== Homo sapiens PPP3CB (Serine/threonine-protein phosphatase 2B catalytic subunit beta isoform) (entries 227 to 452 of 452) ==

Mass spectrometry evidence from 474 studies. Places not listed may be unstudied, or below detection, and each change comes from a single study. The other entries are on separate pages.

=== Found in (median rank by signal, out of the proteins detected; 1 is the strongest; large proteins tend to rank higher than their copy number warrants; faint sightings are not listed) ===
- embryoid bodies | no. 3200 of 4700 (1 study)
- CD4+CCR6+ T cells | no. 3300 of 5000 (1 study)
- OVCAR-8 cells | no. 3700 of 6000 (1 study)
- tumor | no. 3700 of 6200 (1 study)
- CD34+ hematopoietic stem/progenitor cells | no. 4000 of 7000 (1 study)
- Ishikawa cells | no. 3900 of 6800 (1 study)
- OPM-2 cells | no. 4300 of 8100 (1 study)
- AC16 cells | no. 3900 of 6500 (2 studies)
- pancreatic islets | no. 4000 of 6900 (1 study)
- mesenchymal stem cells | no. 4000 of 6900 (2 studies, 3900 to 4100)
- AML cells | no. 3600 of 5700 (1 study)
- craniopharyngioma | no. 3500 of 5300 (1 study)
- THP-1 macrophages (Homo sapiens with Vaccinia virus) | no. 4100 of 7200 (1 study)
- mesangial cells | no. 4000 of 6800 (1 study)
- embryonic stem cells | no. 4600 of 9000 (3 studies, 3400 to 4700)
- U2OS cells | no. 4200 of 7400 (7 studies, 1400 to 4400)
- peripheral blood mononuclear cells | no. 3800 of 6100 (4 studies, 2500 to 4000)
- Flp-In 293 cells | no. 4300 of 7700 (1 study)
- skull | no. 3500 of 5100 (1 study)
- neural progenitor cells | no. 4000 of 6700 (2 studies, 3700 to 4300)
- CD4+ CAR-T cells | no. 3500 of 5100 (1 study)
- LNCaP cells | no. 4600 of 8800 (1 study)
- DKFZ-BT40 cells | no. 3700 of 5600 (1 study)
- KYSE-270 cells | no. 4500 of 8300 (1 study)
- breast | no. 4300 of 7300 (1 study)
- prostate cancer cells | no. 4900 of 9600 (1 study)
- U1 cells (Homo sapiens with Human immunodeficiency virus 1) | no. 4000 of 6400 (1 study)
- lentoid bodies | no. 4700 of 8700 (1 study)
- A2780 cells | no. 4300 of 7600 (2 studies, 4200 to 4500)
- iPSC-derived cardiomyocytes | no. 4000 of 6500 (3 studies, 3100 to 5000)
- KG-1 cells | no. 3900 of 6000 (1 study)
- THP-1 macrophages | no. 4000 of 6300 (2 studies, 3800 to 4200)
- Mono-Mac-6 cells | no. 4000 of 6000 (1 study)
- SIG-M5 cells | no. 3900 of 5800 (1 study)
- QBI-293 cells | no. 4300 of 7000 (1 study)
- A549-hACE2 cells (Homo sapiens with Severe acute respiratory syndrome coronavirus 2) | no. 4200 of 6700 (1 study)
- A549-hACE2 cells | no. 4200 of 6700 (1 study)
- U937 cells | no. 4200 of 6800 (2 studies, 3900 to 4600)
- OCI-AML3 cells | no. 4000 of 6000 (1 study)
- patient-derived tumoroids | no. 4200 of 6600 (1 study)
- RC-K8 cells | no. 4600 of 7800 (1 study)
- retinal pigment epithelium | no. 4400 of 7100 (1 study)
- A673 cells | no. 4100 of 6300 (1 study)
- RS4;11 cells | no. 4000 of 5800 (1 study)
- BJ-5ta cells | no. 4200 of 6400 (1 study)
- pancreatic tumor | no. 4700 of 8200 (2 studies, 4500 to 5000)
- A431 cells | no. 4700 of 8000 (2 studies, 3800 to 5500)
- SKM-1 cells | no. 4000 of 6000 (1 study)
- MM6 cells | no. 4000 of 5900 (1 study)
- LS180 cells | no. 5500 of 11000 (1 study)
- Merkel cell carcinoma xenograft tumor (Homo sapiens with Mus musculus) | no. 5500 of 11000 (1 study)
- cardiac organoids | no. 4300 of 6600 (1 study)
- K029A cells | no. 4300 of 6600 (1 study)
- LM2 cells | no. 4500 of 7100 (1 study)
- LP-1 cells | no. 4800 of 8100 (1 study)
- head and neck squamous cell carcinoma tumor | no. 5200 of 9200 (1 study)
- HAP1 cells | no. 4800 of 8100 (2 studies, 4800 to 4900)
- microglia | no. 4600 of 7200 (1 study)
- MEL202 R625G-DEG cells | no. 4800 of 7900 (1 study)
- SW620 cells | no. 4900 of 7900 (1 study)
- colon organoids | no. 4700 of 7500 (1 study)
- T-REx-293 cells | no. 5200 of 8900 (1 study)
- umbilical vein endothelial cells | no. 4500 of 6700 (1 study)
- SNU-423 cells | no. 4500 of 6600 (1 study)
- KM12SM cells | no. 4600 of 6700 (1 study)
- TIG-3 cells | no. 4600 of 6700 (1 study)
- RKO cells | no. 4800 of 7300 (3 studies, 3600 to 4900)
- GAMG cells | no. 4800 of 7400 (1 study)
- SK-MEL-28 cells | no. 5800 of 11000 (1 study)
- Hep3B2.1-7 cells | no. 4600 of 6600 (1 study)
- cholangiocytes | no. 4900 of 7500 (1 study)
- fibroblasts (Homo sapiens with Human betaherpesvirus 5) | no. 4700 of 6900 (1 study)
- jejunal enteroids | no. 4600 of 6700 (1 study)
- foreskin fibroblasts | no. 4800 of 7200 (1 study)
- MD55A3 cells | no. 5000 of 7700 (1 study)
- NCI-H1975 cells | no. 5100 of 7900 (1 study)
- NCI-H2030 cells | no. 5100 of 7900 (1 study)
- glioma stem cells | no. 5200 of 8500 (2 studies, 4100 to 6400)
- OCI-Ly1 cells | no. 5100 of 7900 (1 study)
- MDA-MB-468 cells | no. 6000 of 11000 (1 study)
- iPSC-derived neuronal cells | no. 5000 of 7600 (1 study)
- NCI-H929 cells | no. 5300 of 8500 (1 study)
- pancreatic neuroendocrine neoplasm | no. 4800 of 7000 (1 study)
- LPS141 cells | no. 5200 of 8200 (1 study)
- SNU-C5 cells | no. 5200 of 8000 (1 study)
- SNU-C5 cells (Homo sapiens with Escherichia coli) | no. 5500 of 9100 (1 study)
- kidney endothelial cells | no. 5400 of 8500 (1 study)
- HT-1080 cells | no. 5500 of 8500 (2 studies, 4800 to 6100)
- SK-N-BE(2) cells | no. 5200 of 7600 (1 study)
- SK-MEL-147 cells | no. 5300 of 8000 (1 study)
- brain endothelial cells | no. 5600 of 8500 (1 study)
- lung endothelial cells | no. 5600 of 8500 (1 study)
- cardiac endothelial cells | no. 5600 of 8400 (1 study)
- NALM-6 cells | no. 5500 of 8100 (1 study)
- blood outgrowth endothelial cells | no. 5700 of 8300 (1 study)
- mammary xenograft tumor (Homo sapiens with Mus musculus) | no. 5600 of 8100 (1 study)
- aortic endothelial cells | no. 5800 of 8600 (1 study)
- liver endothelial cells | no. 5800 of 8400 (1 study)
- kidney tubular epithelial cells | no. 6200 of 9200 (1 study)
- PSN1 cells | no. 6200 of 8900 (1 study)

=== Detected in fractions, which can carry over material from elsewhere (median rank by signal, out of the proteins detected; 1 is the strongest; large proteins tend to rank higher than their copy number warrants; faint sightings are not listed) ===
- engineered vascular tissue, soluble extract | no. 290 of 8100 (1 study)
- engineered vascular tissue, ECM-enriched extract (guanidine) | no. 290 of 7800 (1 study)
- hippocampus, extracellular vesicles | no. 190 of 870 (1 study)
- retina, lysis buffer extract | no. 470 of 4400 (1 study)
- angular gyrus, sarkosyl-insoluble fraction | no. 520 of 4000 (1 study)
- hippocampus, lysis buffer extract | no. 560 of 4300 (1 study)
- middle frontal gyrus, membranes | no. 470 of 1700 (1 study)
- fetal cortex cerebroids, insoluble extracellular matrix fraction | no. 610 of 2500 (1 study)
- angular gyrus, Sarkosyl-soluble fraction | no. 930 of 4000 (1 study)
- PC-3 cells, membranes | no. 1000 of 4600 (1 study)
- hippocampus, RIPA buffer extract | no. 1200 of 4200 (1 study)
- naive pluripotent stem cells, chromatin | no. 1500 of 5600 (1 study)
- fibroblasts, cytosol | no. 1600 of 6100 (1 study)
- fibroblasts, cytosol (Homo sapiens with Murine respirovirus) | no. 1600 of 5900 (1 study)
- IMR-90 cells, soluble fraction | no. 1900 of 7100 (1 study)

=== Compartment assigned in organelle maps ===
- cytoplasm | MRC-5 cells, fibroblasts, liver
- cytosol | U2OS cells, HFFF2 cells, HEK293 cells, SGBS adipocytes, SGBS preadipocytes, iPSC-CMs

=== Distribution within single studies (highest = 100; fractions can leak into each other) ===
- HCC1187 cells 100, BT-549 cells 97, MCF7 cells 92, LCC2 cells 81, down to HCC1937 cells 39
- SUM185PE cells 100, HCC2157 cells 85, BT-549 cells 68, MDA-MB-231 cells 57, down to HCC1937 cells 32
- hepatocytes 100, hepatic stellate cells 2
- foreskin fibroblasts 100, embryonic stem cells 52, embryoid bodies 48
- TT cells 100, COR-L24 cells 74, SU.86.86 cells 69, KYSE-270 cells 30
- subplate 100, cerebellar cortex 77, spinal cord 70, cerebral cortex 67, down to dorsal subventricular zone 47
- adipocytes 100, white adipose tissue 55, stromal vascular fraction 32
- SNU-182 cells 100, SNU-387 cells 93, HLF cells 60, HLE cells 52, down to PLC/PRF/5 cells 16
- BLM cells 100, Jurkat cells 64, MCF7 cells 55, NCI-H1975 cells 53, down to SK-MEL-2 cells 36
- SNU-182 cells 100, SNU-387 cells 92, PH5CH-LTm cells 70, HLF cells 60, down to PLC/PRF/5 cells 16
- NOMO-1 cells 100, MOLM-16 cells 73, K562 cells 48
- fractions of HEK293T cells: whole 100, microsomes 70, REEP5-positive ER membrane vesicles 27
- fractions of MDA-MB-231 cells: large extracellular vesicles 100, blebbisomes 57, motile vesicles 52, small extracellular vesicles 45

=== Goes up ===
- 10-week cortical organoids differentiated from human induced pluripotent stem cells vs human induced pluripotent stem cells (UCLiOO017-A-1 line); cortical organoids (IDMA medium) vs undifferentiated iPSCs: 18-fold (n=3)
- 10-week cortical organoids differentiated from human induced pluripotent stem cells vs human induced pluripotent stem cells (UCLiOO017-A-1 line); cortical organoids (BrainPhys medium) vs undifferentiated iPSCs: 14-fold (n=3)
- human neural stem cells differentiated in culture for 14 days vs human neural stem cells in culture; 14 days of differentiation (PBS) vs undifferentiated: 2.7-fold (n=3)
- human HEK293T cells; miR-34a vs negative control siRNA: 1.3-fold (n=5)
- CD34-positive hematopoietic stem cells from mobilized peripheral blood of healthy donors, expanded in vitro; 14 days on 2D polystyrene vs day 0: 1.9-fold (n=4)
- CD34-positive hematopoietic stem cells from mobilized peripheral blood of healthy donors, expanded in vitro; 14 days on 3D PDMS scaffolds vs day 0: 1.8-fold (n=4)
- human hiPSC-derived Ngn2-induced neurons vs human hiPSCs; Ngn2-induced neurons (18 days) vs hiPSCs: 9.3-fold (n=2)
- H9 human embryonic stem cells differentiating into induced neurons by NGN2 induction; day 2 vs day 0 of neuronal differentiation: 1.5-fold (n=2)
- H9 human embryonic stem cells differentiating into induced neurons by NGN2 induction; day 4 vs day 0 of neuronal differentiation: 1.6-fold (n=2)
- H9 human embryonic stem cells differentiating into induced neurons by NGN2 induction; day 6 vs day 0 of neuronal differentiation: 1.6-fold (n=2)
- H9 human embryonic stem cells differentiating into induced neurons by NGN2 induction; day 8 vs day 0 of neuronal differentiation: 1.9-fold (n=2); this study has 2 more such comparisons
- human iPSC-derived NGN2-induced glial-free excitatory neurons (igNeurons) differentiated from iPSCs; day 40 neurons vs undifferentiated iPSCs: 11-fold (n=3)
- human iPSC-derived cells carrying doxycycline-inducible NGN2, cultured feeder-free; day 7 of neuronal induction vs undifferentiated iPSCs: 2.7-fold (n=3)
- human iPSC-derived cells carrying doxycycline-inducible NGN2, cultured feeder-free; day 14 of neuronal induction vs undifferentiated iPSCs: 3-fold (n=3)
- human iPSC-derived cardiomyocytes; day 60 vs day 5 of maturation, cTnC D65A mutant: 3.1-fold (n=3)
- human KOLF2.1J iPSCs differentiated into neurons in culture; day 7 of neuronal differentiation vs undifferentiated iPSCs: 1.9-fold (n=5)
- human KOLF2.1J iPSCs differentiated into neurons in culture; day 10 of neuronal differentiation vs undifferentiated iPSCs: 3-fold (n=5)
- human KOLF2.1J iPSCs differentiated into neurons in culture; day 14 of neuronal differentiation vs undifferentiated iPSCs: 3.9-fold (n=5)
- human KOLF2.1J iPSCs differentiated into neurons in culture; day 21 of neuronal differentiation vs undifferentiated iPSCs: 4.4-fold (n=5)
- human KOLF2.1J iPSCs differentiated into neurons in culture; day 28 of neuronal differentiation vs undifferentiated iPSCs: 5.4-fold (n=5)
- immortalized human KM155C25 skeletal muscle satellite cells; differentiation day 4 (96 h) vs proliferating myoblasts (day -1): 1.4-fold (n=3)
- formalin-fixed paraffin-embedded liver tissue from patients with hepatocellular carcinoma; lymphocyte-rich hepatocellular carcinoma vs adjacent normal tissue: 1.9-fold (n=13)
- human LUHMES cells differentiated towards neurons in culture; day 15 of differentiation vs day 0, wild type: 4.8-fold (n=3)
- human MDA-MB-468 breast cancer cells; CD44 siRNA knockdown vs control: 1.3-fold (n=3)
- human iPSC-derived patterned motor neurons; differentiation time point 10 vs time point 1: 11-fold (n=2)
- primary human myotubes differentiated in culture from skeletal muscle myoblasts in serum-free medium; day 10 vs day 1 of differentiation, without IGF1: 2.2-fold (n=4)
- primary human myotubes differentiated in culture from skeletal muscle myoblasts in serum-free medium; day 10 vs day 1 of differentiation, with IGF1: 2.6-fold (n=4)
- human PC3 prostate cancer cells vs human RWPE-1 benign prostate epithelial cells; PC3 prostate cancer cells vs benign RWPE-1 cells, both in MEM: 2.6-fold (n=3)
- human SH-SY5Y neuroblastoma cells; differentiated vs undifferentiated, wild type: 1.7-fold (n=3)
- full-thickness skin biopsies from leg wounds of healthy older adults; 2 days after wounding vs 1 day after wounding: 1.3-fold (n=14)
- intact dorsal forebrain-enriched telencephalic organoids grown from human H9 embryonic stem cells; day 60 vs day 40: 1.3-fold (n=3)
- intact dorsal forebrain-enriched telencephalic organoids grown from human H9 embryonic stem cells; day 90 vs day 60: 1.4-fold (n=3)
- human THP-1 cells; Semliki Forest virus infection vs mock: 1.8-fold (n=4)

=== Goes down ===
- human A549 cells; PR8 wild-type influenza A virus infection vs mock: quantified only in mock (n=6)
- primary B cells isolated from human peripheral blood and cultured; EBV infection (4 days) vs uninfected: 1.5-fold (n=3)
- primary B cells isolated from human peripheral blood and cultured; EBV infection (7 days) vs uninfected: 1.5-fold (n=3)
- primary B cells isolated from human peripheral blood and cultured; EBV infection (14 days) vs uninfected: 1.5-fold (n=3)
- primary B cells isolated from human peripheral blood and cultured; EBV infection (28 days) vs uninfected: 1.6-fold (n=3)
- CD34+ bone marrow cells from adults with acute myeloid leukemia; AML1-ETO-positive vs AML1-ETO-negative AML: 3.6-fold (n=4)
- patient-derived GNS166 glioma stem cells cultured as adherent neural stem cell cultures; 5 µM FRB44 vs untreated: 1.7-fold (n=4)
- human HEK293 wild-type cells; hypoxia (1% O2, 1 week) vs normoxia (21% O2): 1.7-fold (n=3)
- human HFF-1 foreskin fibroblasts; HCMV infection (48 h) vs mock, in wild-type cells: 1.8-fold (n=4)
- human HFF-1 foreskin fibroblasts; HCMV infection (72 h) vs mock, in wild-type cells: 1.9-fold (n=4)
- proliferative early-passage human IMR90 lung fibroblasts; DMAG-17 (3 days) vs untreated: 1.7-fold (n=3)
- human induced pluripotent stem cells 201B7 vs human dermal fibroblasts HDF1388 in culture; iPSC 201B7 vs parental dermal fibroblasts: quantified only in Fibroblasts (n=3)
- human Ff-I01 iPSCs differentiated into hepatocyte-like cells in 2D culture; day 21 of differentiation vs day 0 iPSCs: 1.6-fold (n=3)
- human jejunal enteroids derived from adult stem cells; apical-out suspension culture vs Matrigel culture, both in differentiation medium for 6 days: 2.2-fold (n=4)
- human K029A melanoma cells; chronic BRAF-inhibitor resistant vs parental, both DMSO-treated: 1.5-fold (n=3)
- human LNCaP prostate cancer cells vs human RWPE-1 benign prostate epithelial cells; LNCaP prostate cancer cells vs benign RWPE-1 cells, both in MEM: 3.1-fold (n=3)
- human LNCaP cells; compound T (48 h) vs DMSO: 1.6-fold (n=3)
- human MCF-7 breast cancer cells FACS-sorted from 3D spheroids; co-culture with neural progenitor cells vs spheroids alone: 1.4-fold (n=4)
- human MCF7 breast cancer cells; long-term estrogen-deprived (LTED) vs parental, both serum-starved and unstimulated: 2.8-fold (n=3)
- human MCF7 breast cancer cells; long-term estrogen-deprived (LTED) cells in their own estrogen-free medium vs parental cells in normal medium: 2-fold (n=3)
- CD14+ monocytes purified from human peripheral blood and cultured 4 h in RPMI with 5% FCS; LPS (100 ng/ml, 4 h) vs unstimulated: 2.3-fold (n=5)
- in vitro polarized macrophages derived from blood monocytes of healthy donors; M1 polarization (LPS + IFN-gamma) vs M2 polarization (IL-4 + IL-13): 1.9-fold (n=3)
- chromatin-enriched fraction of human H9 naive pluripotent stem cells; DNMT3L knockout vs wild type: 1.5-fold (n=3)
- neurons differentiated from human pluripotent stem cells; fragile X syndrome vs control: 1.7-fold (n=4)
- vastus lateralis skeletal muscle of adult men; long-term endurance training vs untrained, in men: 1.3-fold (n=9)
- human U251 glioblastoma cells under continuous temozolomide treatment; temozolomide for 6 days vs untreated: 1.6-fold (n=5)
- human U937 promonocytic cells; DON vs untreated: 1.3-fold (n=3)
- human U937 promonocytic cells; DON plus prostratin vs untreated: 1.3-fold (n=3)
- tissue-engineered human veins; reconditioning with whole blood vs decellularized: 1.4-fold (n=15)

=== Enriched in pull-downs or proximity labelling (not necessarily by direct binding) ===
- XO44 kinase-probe pull-downs from human HEK293T cells; XO44 probe vs no probe: quantified only in probe only (n=2)
- anti-GFP pull-downs from human U2OS Flp-In/T-Rex cells expressing GFP-tagged proteins; GFP-ZNF384 pull-down vs GFP-NLS alone: quantified only in GFP-ZNF384 (n=3)

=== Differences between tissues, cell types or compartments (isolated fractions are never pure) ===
- Homo sapiens; primary adipocytes vs stromal vascular fraction: 3.1-fold higher (n=7)
- Homo sapiens CD4+ T cells; nucleus vs cytosol, resting cells: 3.7-fold lower (n=3)
- Homo sapiens CD4+ T cells; membrane/organelle fraction vs cytosol, resting cells: 2.5-fold lower (n=3)
- cortical brain tissue of healthy adult humans; isolated cerebral vessels vs bulk cortical tissue: 6.2-fold lower (n=4)
- Homo sapiens; foreskin fibroblasts vs H9 embryonic stem cells: 1.4-fold higher (n=3)
- Homo sapiens; foreskin fibroblasts vs HS980 embryonic stem cells: 1.9-fold higher (n=3)
- human HEK293T cells expressing cleavable epitope-tagged REEP5; microsomes vs cell lysate: 1.5-fold lower (n=3)
- Homo sapiens; hepatic stellate cells vs hepatocytes: 52-fold lower (n=3)
- Homo sapiens; HepG2 cells vs PH5CH hepatocytes: 1.5-fold lower (n=3)
- Homo sapiens iPSC-derived cortical neurons; neurites vs somata, wild-type ZNF804A: 1.7-fold higher (n=5)
- Homo sapiens; hSYN1::dTomato+ neurons vs SOX2::EGFP+ progenitors at day 40: 1.7-fold higher (n=3)
- Homo sapiens; hSYN1::dTomato+ neurons vs SOX2::EGFP+ progenitors at day 60: 2.1-fold higher (n=3)
- Homo sapiens; hSYN1::dTomato+ neurons vs SOX2::EGFP+ progenitors at day 90: 2.2-fold higher (n=3)
- Homo sapiens; hSYN1::dTomato+ neurons vs SOX2::EGFP+ progenitors at day 120: 1.8-fold higher (n=3)
- Homo sapiens; ductal organoids vs exocrine tissue: quantified only in Ductal organoids (n=2)
- Homo sapiens skeletal muscle; type II vs type I fibers, before training: 1.8-fold higher (n=12)
- Homo sapiens skeletal muscle; type II vs type I fibers, before training: 2-fold higher (n=12)
- Homo sapiens skeletal muscle fibers; fast-twitch vs slow-twitch fibers, before training: 2.8-fold higher (n=5)
- Homo sapiens; type 2 vs type 1 fibres, before training: 1.5-fold higher (n=4)
- Homo sapiens; whole adipose tissue vs stromal vascular fraction: 1.7-fold higher (n=7)

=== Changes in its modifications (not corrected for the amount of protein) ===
- S471 phosphorylation (P16298): human skin-derived mast cells cultured from skin; SCF (8 min) vs untreated: 2-fold higher (n=3)
- S471 phosphorylation (P16298): human skin-derived mast cells cultured from skin; SCF (30 min) vs untreated: 3.4-fold higher (n=3)
- S471 phosphorylation (P16298): human skin-derived mast cells cultured from foreskin tissue; SCF (8 min) vs untreated: 2-fold higher (n=3)
- S471 phosphorylation (P16298): human skin-derived mast cells cultured from foreskin tissue; SCF (30 min) vs untreated: 3.4-fold higher (n=3)
- S478 phosphorylation (P16298): human A549 cells; HBSS starvation (1 h) vs fed DMEM: 5.4-fold higher (n=6)
- S478 phosphorylation (P16298): human cardiac myocytes (HCM) in culture; 10% serum (10 min) vs untreated: 2.2-fold lower (n=4)
- S478 phosphorylation (P16298): human DLD-1 cells; 10% serum (10 min) vs untreated: 4.2-fold lower (n=4)
- S478 phosphorylation (P16298): human HaCaT cells; 10% serum (10 min) vs untreated: 2.5-fold higher (n=4)
- S478 phosphorylation (P16298): human OVCAR5 ovarian cancer cells; cisplatin for 24 h vs untreated, V5 control cells: 3.3-fold lower (n=4)
- S478 phosphorylation (P16298): human OVCAR5 ovarian cancer cells; cisplatin for 24 h vs untreated, V5-CT45 cells: quantified only in CT45 untreated (n=4)
- S478 phosphorylation (P16298): human OVCAR-8 ovarian cancer cells; brigatinib (2.5 µM, 24 h) vs untreated: 4-fold lower (n=3)
- S478 phosphorylation (P16298): human RPE1 epithelial cells; DYRK1B-SFB overexpression (doxycycline, 36 h) vs DYRK1B control line: 1.3-fold higher (n=2)